== Equus caballus H1-1 (H1.1 linker histone, cluster member) ==

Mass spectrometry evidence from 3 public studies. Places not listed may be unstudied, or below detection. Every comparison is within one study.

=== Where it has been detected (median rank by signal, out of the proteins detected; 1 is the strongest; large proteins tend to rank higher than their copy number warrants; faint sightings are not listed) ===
- superficial digital flexor tendon | rank 33 of 4600 (1 study)
- articular cartilage | rank 27 of 3000 (1 study)
- deep digital flexor tendon | rank 67 of 3900 (1 study)
- common digital extensor tendon | rank 80 of 3800 (1 study)
- endometrium | rank 1000 of 2000 (1 study)

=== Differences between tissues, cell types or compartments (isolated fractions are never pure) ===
- superficial digital flexor tendon vs common digital extensor tendon, in Equus caballus: 2.6x higher (n=19)